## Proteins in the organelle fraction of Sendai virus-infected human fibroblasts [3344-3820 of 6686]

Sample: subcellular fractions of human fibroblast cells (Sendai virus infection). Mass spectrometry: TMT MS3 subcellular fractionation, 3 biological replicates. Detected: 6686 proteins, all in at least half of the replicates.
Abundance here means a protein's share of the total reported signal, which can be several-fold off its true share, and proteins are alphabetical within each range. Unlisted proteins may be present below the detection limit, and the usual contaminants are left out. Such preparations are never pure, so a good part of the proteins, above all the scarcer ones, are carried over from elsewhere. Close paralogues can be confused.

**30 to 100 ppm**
AASDHPPT
ABCB10
ABRAXAS2
ACSF3
ADAM15
AFG1L
AK5
AKAP1
ALG1
ALG9
AP1S1
APBB2
APOL6
ARAP3
ARHGAP24
ARHGEF11
ARHGEF6
ARID1B
ARL3
ARL6
ARMH3
ASAP2
ASMTL
ATG2B
ATG3
ATG5
ATG9A
ATP5IF1
ATP5MF
ATRN
AURKA
AVL9
B3GLCT
BACH1
BAIAP2L1
BCL2L2
BECN1
BLOC1S1
BLVRA
BORCS6
BRIX1
C11orf68
C19orf25
CAPN7
CASP7
CBL
CCDC9
CCDC9B
CCNA2
CCNYL1
CCPG1
CD99L2
CDC123
CDC42EP4
CDC73
CDK11B
CDK17
CDK5
CDK5RAP1
CDK6
CELF2
CERS2
CHCHD4
CHLSN
CHMP4B
CHMP7
CHRM2
CLSPN
CMTR1
CNRIP1
COG8
COL16A1
COMMD1
COMMD2
COPS6
COPZ1
CPEB2
CPSF2
CREB3L2
CROT
CSNK2A2
CSTF1
CSTF2T
CTBS
CTCF
CTR9
CTSK
CUTA
CYB5A
DAP
DCBLD2
DCHS1
DCXR
DDX41
DDX47
DDX50
DENND4C
DHRS7B
DHX37
DIP2C
DMD
DNAAF10
DNTTIP2
DPP9
DPYD
DTNBP1
DYRK1A
ECD
EGLN1
EI24
ELMO1
ELP3
EMC4
ENSA
ENTPD4
ERI1
EXOSC8
FAM120B
FAM162A
FERRY3
FGF2
FOCAD
FOXK1
FRG1
FUT11
FZD6
GAS2L3
GATAD2A
GINM1
GLIPR1
GLRX5
GLTP
GNAO1
GNB1L
GORASP1
GPC6
GPKOW
GPR176
GPX7
GRK6
GTF2F1
GTF3C4
GTF3C5
GTPBP2
GUF1
HACL1
HAT1
HAX1
HCFC2
HEATR3
HEATR6
HECTD3
HEG1
HLA-C
HMBS
HPS6
HRAS
HTATSF1
IFRD1
IFT74
IFT81
IGF1R
IK
ILKAP
IMPA1
INTS1
IPO8
IQSEC1
IRF2BP1
ISCU
ISOC1
ITPA
JMJD1C
JPT2
KATNAL1
KDM1A
KIAA0319L
KIFC1
KYAT3
LACTB2
LAMTOR5
LANCL2
LARP7
LOXL1
LPCAT1
LPGAT1
LRRC8E
LSM1
LSM4
LTV1
LYAR
LYPLA2
MACROH2A1
MAGI1
MAGOHB
MAN1A1
MAP3K7
MAPK8
MAPRE3
MARF1
MCAT
MED12
MED15
METTL15
MGARP
MLST8
MOB4
MORC2
MORF4L2
MPZL1
MRM3
MROH1
MRPL10
MRPL17
MRPL20
MRPL23
MRPL57
MRPS12
MRPS16
MSH3
MTG1
MTIF3
MTM1
MTSS2
MTX2
MUL1
MVK
MYADM
MYD88
MYO19
MYO9A
NAXE
NBR1
NCAPH2
NCBP1
NCDN
NDEL1
NDRG3
NDUFA11
NDUFA13
NDUFA6
NDUFAB1
NDUFB7
NDUFB9
NDUFS4
NDUFS6
NEDD4L
NFAT5
NFU1
NID1
NIFK
NIN
NISCH
NIT2
NME7
NOB1
NOCT
NOP14
NSD3
NUSAP1
OBSL1
OFD1
OSBPL1A
OSBPL2
OTUD7B
OXNAD1
P4HTM
PAF1
PAIP1
PANK4
PARG
PBDC1
PCCA
PCCB
PCDHGB4
PCDHGC3
PDCL3
PDE12
PDE1C
PEX11B
PFDN1
PFDN5
PHLDA3
PHYH
PI4KB
PIBF1
PIEZO1
PIGG
PIK3CA
PIK3R2
PIP4K2A
PIP4K2C
PISD
PLAT
PLCD1
PLEKHA2
PLPBP
PLPP3
PMM1
PNO1
PODXL
POGZ
POLE
PPAT
PPP1R10
PPP3CA
PPP6C
PPP6R1
PRAF2
PRIM2
PRMT3
PRNP
PRPF4
PTCD1
PTDSS2
PTP4A1
PUS1
QKI
RAB31
RAB4A
RABEP2
RABL6
RAF1
RAI1
RALY
RANBP6
RANBP9
RAP2B
RASSF1
RAVER1
RBBP7
RBFOX2
RBM10
RBM12
RBM15
RBM17
RBM19
RBM6
RBM8A
RC3H2
RCC1L
RFC3
RGPD5
RGS20
RHOC
RNASEH2A
RNASEL
RNF114
RNF13
RNF25
RPL26
RPRD2
RPS29
RRAGB
RRS1
S100A4
SAFB
SAMHD1
SAR1B
SCAF11
SCAF8
SCAMP4
SCAPER
SDC2
SEPTIN5
SF3A2
SF3B4
SGO2
SH3RF1
SIN3A
SIRPA
SKA1
SLC16A1
SLC17A5
SLC1A4
SLC25A10
SLC33A1
SLC35G2
SLC44A1
SLC5A3
SLFN11
SMAD3
SMPD1
SNAPIN
SNPH
SORT1
SPAST
SPC25
SPR
SRCAP
SRRM1
SRSF3
SRSF4
SRSF5
SRSF9
ST3GAL4
STAG1
STARD3
STK38
SULF1
SYMPK
TAB1
TAPT1
TARS2
TBC1D13
TBC1D20
TCP11L1
TES
TFB1M
TGFB2
THUMPD3
THYN1
TIGAR
TIMM17A
TIPRL
TKFC
TMCO1
TMCO3
TMEM106B
TMEM11
TMEM120A
TMEM245
TMOD2
TMUB2
TNFRSF10A
TNPO2
TOMM5
TPM2
TPRG1L
TRA2B
TRABD
TRAF1
TRAF7
TRAM1
TRAPPC10
TRAPPC3
TRAPPC4
TRIM47
TRMU
TRPM4
TST
TTC13
TTC5
TTI2
TTPAL
TUBGCP4
TULP3
U2AF1
UAP1L1
UBE2I
UBE2S
UBFD1
UBP1
UFC1
UFM1
UNK
UPP1
UQCRQ
URGCP
USP32
USP39
USP48
UTP6
UVRAG
VAMP5
VEGFC
VRK1
WDFY3
WDR35
XXYLT1
YAP1
ZC3H11A
ZC3H18
ZCCHC8
ZFYVE1
ZMYM4
ZMYND8